# MSRB3 – Peptide-methionine (R)-S-oxide reductase, Gallus gallus [A0A1D5PIJ9]

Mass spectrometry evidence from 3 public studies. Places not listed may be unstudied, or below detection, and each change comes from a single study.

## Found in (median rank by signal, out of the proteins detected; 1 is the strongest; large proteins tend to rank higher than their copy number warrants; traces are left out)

• breast muscle	#860 of 1300 (1 study)
• embryonic fibroblasts	#1300 of 2300 (1 study)

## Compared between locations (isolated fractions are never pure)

• migrasomes (collagen) vs cell body [Gallus gallus embryo cells]: 2.8x higher (n=3)
• migrasomes (trypsin) vs cell body [Gallus gallus embryo cells]: 2.2x higher (n=2)